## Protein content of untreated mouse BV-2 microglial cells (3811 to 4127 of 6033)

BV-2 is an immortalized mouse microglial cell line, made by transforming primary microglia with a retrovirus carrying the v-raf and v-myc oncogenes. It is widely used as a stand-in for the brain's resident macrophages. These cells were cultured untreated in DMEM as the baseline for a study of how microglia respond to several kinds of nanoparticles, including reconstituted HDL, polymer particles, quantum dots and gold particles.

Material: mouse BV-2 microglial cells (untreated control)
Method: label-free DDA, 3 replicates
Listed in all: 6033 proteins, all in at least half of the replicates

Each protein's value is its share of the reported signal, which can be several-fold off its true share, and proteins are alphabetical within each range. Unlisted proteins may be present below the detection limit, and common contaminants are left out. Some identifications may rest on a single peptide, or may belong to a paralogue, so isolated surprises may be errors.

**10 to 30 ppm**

| Symbol | Protein name |
| --- | --- |
| Abcb10 | ATP-binding cassette sub-family B member 10, mitochondrial |
| Acsf3 | Malonate--CoA ligase ACSF3, mitochondrial |
| Actr10 | Actin-related protein 10 |
| Adam10 | Disintegrin and metalloproteinase domain-containing protein 10 |
| Adam8 | Disintegrin and metalloproteinase domain-containing protein 8 |
| Adat2 | tRNA-specific adenosine deaminase 2 |
| Agfg2 | Arf-GAP domain and FG repeat-containing protein 2 |
| Aida | Axin interactor, dorsalization-associated protein |
| Ammecr1 | Nuclear protein AMMECR1 |
| Araf | Serine/threonine-protein kinase A-Raf |
| Arb2a | Cotranscriptional regulator ARB2A |
| Arfrp1 | ADP-ribosylation factor-related protein 1 |
| Arl2 | ADP-ribosylation factor-like protein 2 |
| Armh3 | Armadillo-like helical domain-containing protein 3 |
| Ascc3 | Activating signal cointegrator 1 complex subunit 3 |
| Ate1 | Arginyl-tRNA--protein transferase 1 |
| Atg2b | Autophagy-related protein 2 homolog B |
| Atg9a | Autophagy-related protein 9A |
| Atp7a | Copper-transporting ATPase 1 |
| Aven | Cell death regulator Aven |
| Banp | Protein BANP |
| Baz2b | Bromodomain adjacent to zinc finger domain protein 2B |
| Bckdha | 2-oxoisovalerate dehydrogenase subunit alpha |
| Bcl10 | B-cell lymphoma/leukemia 10 |
| Bcl2l1 | Bcl-2-like protein 1 |
| Bcl7a | B-cell CLL/lymphoma 7 protein family member A |
| Braf | Serine/threonine-protein kinase B-raf |
| Casc3 | Protein CASC3 |
| Cask | Peripheral plasma membrane protein CASK |
| Cbll1 | E3 ubiquitin-protein ligase Hakai |
| Ccdc137 | Coiled-coil domain-containing protein 137 |
| Ccdc6 | Coiled-coil domain-containing protein 6 |
| Ccdc71l | Coiled-coil domain-containing 71-like |
| Ccnb2 | G2/mitotic-specific cyclin-B2 |
| Ccz1 | Vacuolar fusion protein CCZ1 homolog |
| Cd300a | CMRF35-like molecule 8 |
| Cd47 | Leukocyte surface antigen CD47 |
| Cd84 | SLAM family member 5 |
| Cdc27 | Cell division cycle protein 27 homolog |
| Cdca7l | Cell division cycle-associated 7-like protein |
| Cdk12 | Cyclin-dependent kinase 12 |
| Cfap298 | Cilia- and flagella-associated protein 298 |
| Chchd6 | MICOS complex subunit Mic25 |
| Chd7 | Chromodomain-helicase-DNA-binding protein 7 |
| Chmp5 | Charged multivesicular body protein 5 |
| Chmp6 | Charged multivesicular body protein 6 |
| Cks2 | Cyclin-dependent kinases regulatory subunit 2 |
| Cmtm3 | CKLF-like MARVEL transmembrane domain-containing protein 3 |
| Cnot9 | CCR4-NOT transcription complex subunit 9 |
| Cnp | 2',3'-cyclic-nucleotide 3'-phosphodiesterase |
| Cog7 | Conserved oligomeric Golgi complex subunit 7 |
| Commd1 | COMM domain-containing protein 1 |
| Commd10 | COMM domain-containing protein 10 |
| Commd9 | COMM domain-containing protein 9 |
| Coq9 | Ubiquinone biosynthesis protein COQ9, mitochondrial |
| Cpd | Carboxypeptidase D |
| Cpt2 | Carnitine O-palmitoyltransferase 2, mitochondrial |
| Csnk1e | Casein kinase I isoform epsilon |
| Ctc1 | CST complex subunit CTC1 |
| Cybc1 | Cytochrome b-245 chaperone 1 |
| Cyth4 | Cytohesin-4 |
| D17h6s53e | Uncharacterized protein C6orf47 homolog |
| Dag1 | Dystroglycan 1 |
| Dennd4b | DENN domain-containing protein 4B |
| Dera | Deoxyribose-phosphate aldolase |
| Dhrs13 | Dehydrogenase/reductase SDR family member 13 |
| Dhx36 | ATP-dependent DNA/RNA helicase DHX36 |
| Dicer1 | Endoribonuclease Dicer |
| Dlgap5 | Disks large-associated protein 5 |
| Dnajc3 | DnaJ homolog subfamily C member 3 |
| Dnajc5 | DnaJ homolog subfamily C member 5 |
| Dnase2 | Deoxyribonuclease-2-alpha |
| Dok1 | Docking protein 1 |
| Eci2 | Enoyl-CoA delta isomerase 2 |
| Eef1akmt1 | EEF1A lysine methyltransferase 1 |
| Eif2d | Eukaryotic translation initiation factor 2D |
| Elovl1 | Very long chain fatty acid elongase 1 |
| Elp5 | Elongator complex protein 5 |
| Ephx1 | Epoxide hydrolase 1 |
| Erg28 | Ergosterol biosynthetic protein 28 homolog |
| Ergic3 | Endoplasmic reticulum-Golgi intermediate compartment protein 3 |
| Eri1 | 3'-5' exoribonuclease 1 |
| Eri3 | ERI1 exoribonuclease 3 |
| Ess2 | Splicing factor ESS-2 homolog |
| Exog | Nuclease EXOG, mitochondrial |
| Eya3 | Protein phosphatase EYA3 |
| Faap20 | Fanconi anemia core complex-associated protein 20 |
| Fam91a1 | Protein FAM91A1 |
| Fancd2 | Fanconi anemia group D2 protein homolog |
| Fgd3 | FYVE, RhoGEF and PH domain-containing protein 3 |
| Fkbp15 | FK506-binding protein 15 |
| Fmnl2 | Formin-like protein 2 |
| Fsaf1 | 40S small subunit processome assembly factor 1 |
| Ftsj1 | tRNA (cytidine(32)/guanosine(34)-2'-O)-methyltransferase |
| Fyb1 | FYN-binding protein 1 |
| G6pc3 | Glucose-6-phosphatase 3 |
| Galnt11 | Polypeptide N-acetylgalactosaminyltransferase 11 |
| Gas7 | Growth arrest-specific protein 7 |
| Gcc1 | GRIP and coiled-coil domain-containing protein 1 |
| Gdpd1 | Lysophospholipase D GDPD1 |
| Gfod2 | Glucose-fructose oxidoreductase domain-containing protein 2 |
| Gmnn | Geminin |
| Gna11 | Guanine nucleotide-binding protein subunit alpha-11 |
| Gne | Bifunctional UDP-N-acetylglucosamine 2-epimerase/N-acetylmannosamine kinase |
| Golt1b | Vesicle transport protein GOT1B |
| Gpkow | G-patch domain and KOW motifs-containing protein |
| Gsk3a | Glycogen synthase kinase-3 alpha |
| Gtf2h4 | General transcription factor IIH subunit 4 |
| Gtf3c3 | General transcription factor IIIC, polypeptide 3 |
| Gtf3c5 | General transcription factor 3C polypeptide 5 |
| Heatr5b | HEAT repeat-containing protein 5B |
| Helb | DNA helicase B |
| Hsdl2 | Hydroxysteroid dehydrogenase-like protein 2 |
| Hspa13 | Heat shock 70 kDa protein 13 |
| Ina | Alpha-internexin |
| Ing5 | Inhibitor of growth protein 5 |
| Ints1 | Integrator complex subunit 1 |
| Ints3 | Integrator complex subunit 3 |
| Ipo8 | Importin-8 |
| Irf5 | Interferon regulatory factor 5 |
| Itsn2 | Intersectin-2 |
| Kat5 | Histone acetyltransferase KAT5 |
| Kiaa0513 | Uncharacterized protein KIAA0513 |
| Kif20a | Kinesin-like protein KIF20A |
| Kif20b | Kinesin-like protein KIF20B |
| Klhdc2 | Kelch domain-containing protein 2 |
| L3mbtl2 | Lethal(3)malignant brain tumor-like protein 2 |
| Ldb1 | LIM domain-binding protein 1 |
| Lemd2 | LEM domain-containing protein 2 |
| Letmd1 | LETM1 domain-containing protein 1 |
| Lias | Lipoyl synthase, mitochondrial |
| Lsm5 | U6 snRNA-associated Sm-like protein LSm5 |
| Maff | Transcription factor MafF |
| Maip1 | m-AAA protease-interacting protein 1, mitochondrial |
| Man1b1 | Endoplasmic reticulum mannosyl-oligosaccharide 1,2-alpha-mannosidase |
| Mapk8 | Mitogen-activated protein kinase |
| Mboat7 | Membrane-bound acylglycerophosphatidylinositol O-acyltransferase MBOAT7 |
| Mcee | Methylmalonyl-CoA epimerase, mitochondrial |
| Med1 | Mediator of RNA polymerase II transcription subunit 1 |
| Med10 | Mediator of RNA polymerase II transcription subunit 10 |
| Med27 | Mediator of RNA polymerase II transcription subunit 27 |
| Mepce | 7SK snRNA methylphosphate capping enzyme |
| Mfsd1 | Lysosomal dipeptide transporter MFSD1 |
| Mkrn2 | E3 ubiquitin-protein ligase makorin-2 |
| Mon1a | Vacuolar fusion protein MON1 homolog A |
| Mphosph8 | M-phase phosphoprotein 8 |
| Mrpl2 | Large ribosomal subunit protein uL2m |
| Mrrf | Ribosome-recycling factor, mitochondrial |
| Mtss1 | Protein MTSS 1 |
| Myo18a | Unconventional myosin-XVIIIa |
| Naa30 | N-alpha-acetyltransferase 30 |
| Naga | Alpha-N-acetylgalactosaminidase |
| Nagpa | N-acetylglucosamine-1-phosphodiester alpha-N-acetylglucosaminidase |
| Ncbp3 | Nuclear cap-binding protein subunit 3 |
| Nckap1 | Nck-associated protein 1 |
| Ndufaf1 | Complex I intermediate-associated protein 30, mitochondrial |
| Ndufaf7 | Protein arginine methyltransferase NDUFAF7, mitochondrial |
| Ndufv3 | NADH dehydrogenase [ubiquinone] flavoprotein 3, mitochondrial |
| Nepro | Nucleolus and neural progenitor protein |
| Neu1 | Sialidase-1 |
| Nkiras2 | NF-kappa-B inhibitor-interacting Ras-like protein 2 |
| Nme4 | Nucleoside diphosphate kinase, mitochondrial |
| Nom1 | Nucleolar MIF4G domain-containing protein 1 |
| Nrbp1 | Nuclear receptor-binding protein |
| Nrp1 | Neuropilin-1 |
| Nsmce2 | E3 SUMO-protein ligase NSE2 |
| Nubpl | Iron-sulfur cluster transfer protein NUBPL |
| Nudt19 | Acyl-coenzyme A diphosphatase NUDT19 |
| Nupl2 | Nucleoporin-like protein 2 |
| Nxt2 | NTF2-related export protein 2 |
| Obscn | Obscurin |
| Ogfod1 | Prolyl 3-hydroxylase OGFOD1 |
| Orc5 | Origin recognition complex subunit 5 |
| Os9 | Protein OS-9 |
| Pald1 | Paladin |
| Papss1 | Bifunctional 3'-phosphoadenosine 5'-phosphosulfate synthase 1 |
| Patl1 | Protein PAT1 homolog 1 |
| Pccb | Propionyl-CoA carboxylase beta chain, mitochondrial |
| Pcid2 | PCI domain-containing protein 2 |
| Pcx | Pyruvate carboxylase |
| Pef1 | Peflin |
| Pex10 | Peroxisome biogenesis factor 10 |
| Pex39 | Peroxisomal biogenesis factor 39 |
| Pex6 | Peroxisomal ATPase PEX6 |
| Pi4ka | Phosphatidylinositol 4-kinase alpha |
| Pip4k2b | Phosphatidylinositol 5-phosphate 4-kinase type-2 beta |
| Plcb3 | 1-phosphatidylinositol 4,5-bisphosphate phosphodiesterase beta-3 |
| Pnpla7 | Patatin-like phospholipase domain-containing protein 7 |
| Pogz | Pogo transposable element with ZNF domain |
| Polb | DNA polymerase beta |
| Polr2i | DNA-directed RNA polymerase II subunit RPB9 |
| Polr2j | DNA-directed RNA polymerase II subunit RPB11 |
| Ppil4 | Peptidyl-prolyl cis-trans isomerase-like 4 |
| Ppp4r1 | Serine/threonine-protein phosphatase 4 regulatory subunit 1 |
| Pprc1 | Peroxisome proliferator-activated receptor gamma coactivator-related protein 1 |
| Prcc | Papillary Renal Cell carcinoma (Translocation-associated) |
| Prkra | Interferon-inducible double-stranded RNA-dependent protein kinase activator A |
| Prrc2b | Protein PRRC2B |
| Prxl2a | Peroxiredoxin-like 2A |
| Ptcd2 | Pentatricopeptide repeat-containing protein 2, mitochondrial |
| Ptp4a2 | Protein tyrosine phosphatase type IVA 2 |
| Ptprj | Receptor-type tyrosine-protein phosphatase eta |
| Pus10 | tRNA pseudouridine synthase Pus10 |
| Pxn | Paxillin |
| Q6PIU9 | Uncharacterized protein FLJ45252 homolog |
| Q91V76 | Ester hydrolase C11orf54 homolog |
| Q9CWU4 | UPF0690 protein C1orf52 homolog |
| Rab11fip5 | Rab11 family-interacting protein 5 |
| Rabac1 | Prenylated Rab acceptor protein 1 |
| Rad51 | DNA repair protein RAD51 homolog 1 |
| Rad51ap1 | RAD51-associated protein 1 |
| Rad54l | DNA repair and recombination protein RAD54-like |
| Raph1 | Ras association (RalGDS/AF-6) and pleckstrin homology domains 1 |
| Rasal1 | RasGAP-activating-like protein 1 |
| Rasal3 | MCG125477, isoform CRA_a |
| Rdh13 | Retinol dehydrogenase 13 |
| Rhot2 | Mitochondrial Rho GTPase 2 |
| Rlig1 | RNA ligase 1 |
| Rlim | E3 ubiquitin-protein ligase RLIM |
| Rnf2 | E3 ubiquitin-protein ligase RING2 |
| Rnf214 | RING finger protein 214 |
| Rpia | Ribose-5-phosphate isomerase |
| Rpp25l | Ribonuclease P protein subunit p25-like protein |
| Rprd1a | Regulation of nuclear pre-mRNA domain-containing protein 1A |
| Rragc | Ras-related GTP-binding protein C |
| Rsrc2 | Arginine/serine-rich coiled-coil protein 2 |
| Rybp | RING1 and YY1-binding protein |
| Sap130 | Histone deacetylase complex subunit SAP130 |
| Sap30 | Histone deacetylase complex subunit SAP30 |
| Scaf8 | SR-related and CTD-associated factor 8 |
| Sec16a | Protein transport protein Sec16A |
| Sec23a | Protein transport protein Sec23A |
| Selenos | Selenoprotein S |
| Septin8 | Septin-8 |
| Serpinb9 | Leukocyte elastase inhibitor |
| Sfswap | Splicing factor, suppressor of white-apricot homolog |
| Sh3glb1 | Endophilin-B1 |
| Siae | Sialate O-acetylesterase |
| Skap2 | Src kinase-associated phosphoprotein 2 |
| Skic3 | Superkiller complex protein 3 |
| Slc12a9 | Solute carrier family 12 member 9 |
| Slc23a2 | Solute carrier family 23 member 2 |
| Slc25a17 | Peroxisomal membrane protein PMP34 |
| Slc30a7 | Zinc transporter 7 |
| Slc45a1 | Proton-associated sugar transporter A |
| Slc9a8 | Sodium/hydrogen exchanger 8 |
| Smarcal1 | SWI/SNF-related matrix-associated actin-dependent regulator of chromatin subfamily A-like protein 1 |
| Smarcd1 | SWI/SNF-related matrix-associated actin-dependent regulator of chromatin subfamily D member 1 |
| Smc5 | Structural maintenance of chromosomes protein 5 |
| Smg8 | Nonsense-mediated mRNA decay factor SMG8 |
| Snx17 | Sorting nexin-17 |
| Snx20 | Sorting nexin-20 |
| Sp1 | Transcription factor Sp1 |
| Sptan1 | Spectrin alpha chain, non-erythrocytic 1 |
| Ss18 | Protein SSXT |
| Stambp | STAM-binding protein |
| Stat5a | Signal transducer and activator of transcription 5A |
| Stk38 | Serine/threonine-protein kinase 38 |
| Strip1 | Striatin-interacting protein 1 |
| Stx6 | Syntaxin-6 |
| Sugp1 | SURP and G-patch domain-containing protein 1 |
| Sun2 | SUN domain-containing protein 2 |
| Syap1 | Synapse-associated protein 1 |
| Taco1 | Translational activator of cytochrome c oxidase 1 |
| Taf10 | Transcription initiation factor TFIID subunit 10 |
| Tatdn1 | Deoxyribonuclease TATDN1 |
| Tax1bp3 | Tax1-binding protein 3 |
| Tdp2 | Tyrosyl-DNA phosphodiesterase 2 |
| Tex264 | Testis-expressed protein 264 homolog |
| Tfcp2 | Alpha-globin transcription factor CP2 |
| Timm22 | Mitochondrial import inner membrane translocase subunit Tim22 |
| Timm29 | Mitochondrial import inner membrane translocase subunit Tim29 |
| Tlr13 | Toll-like receptor 13 |
| Tmed1 | Transmembrane emp24 domain-containing protein 1 |
| Tmem106a | Transmembrane protein 106A |
| Tmem258 | Dolichyl-diphosphooligosaccharide--protein glycosyltransferase subunit TMEM258 |
| Tmx4 | Thioredoxin-related transmembrane protein 4 |
| Tnip1 | TNFAIP3-interacting protein 1 |
| Toe1 | Target of EGR1 protein 1 |
| Top3a | DNA topoisomerase 3-alpha |
| Tor1a | Torsin-1A |
| Tradd | Tumor necrosis factor receptor type 1-associated DEATH domain protein |
| Trappc2 | Trafficking protein particle complex subunit 2 |
| Trappc2l | Trafficking protein particle complex subunit 2-like protein |
| Trim27 | Zinc finger protein RFP |
| Trmt1l | tRNA (guanine(27)-N(2))-dimethyltransferase |
| Tsen34 | tRNA-splicing endonuclease subunit Sen34 |
| Uap1 | UDP-N-acetylhexosamine pyrophosphorylase |
| Ube2o | (E3-independent) E2 ubiquitin-conjugating enzyme UBE2O |
| Ubr5 | E3 ubiquitin-protein ligase UBR5 |
| Ufl1 | E3 UFM1-protein ligase 1 |
| Ugdh | UDP-glucose 6-dehydrogenase |
| Ung | Uracil-DNA glycosylase |
| Upf3b | UPF3 regulator of nonsense transcripts homolog B (yeast) |
| Urb1 | Nucleolar pre-ribosomal-associated protein 1 |
| Urm1 | Ubiquitin-related modifier 1 |
| Vps41 | Vacuolar protein sorting-associated protein 41 homolog |
| Vps4a | Vacuolar protein sorting-associated protein 4A |
| Vps53 | Vacuolar protein sorting-associated protein 53 homolog |
| Vps72 | Vacuolar protein sorting-associated protein 72 homolog |
| Vti1a | Vesicle transport through interaction with t-SNAREs homolog 1A |
| Washc3 | WASH complex subunit 3 |
| Wbp2 | WW domain-binding protein 2 |
| Wdr6 | tRNA (34-2'-O)-methyltransferase regulator WDR6 |
| Wdr81 | WD repeat-containing protein 81 |
| Wdr89 | WD repeat-containing protein 89 |
| Wdr91 | WD repeat-containing protein 91 |
| Wdtc1 | WD and tetratricopeptide repeats protein 1 |
| Xrcc4 | DNA repair protein XRCC4 |
| Xrcc5 | X-ray repair cross-complementing protein 5 |
| Yju2 | Splicing factor YJU2 |
| Zc3h13 | Zinc finger CCCH domain-containing protein 13 |
| Zc3h4 | Zinc finger CCCH domain-containing protein 4 |
| Zcchc9 | Zinc finger CCHC domain-containing protein 9 |
| Zfp384 | Zinc finger protein 384 |
| Zmat2 | Zinc finger matrin-type protein 2 |
| Znf330 | Zinc finger protein 330 |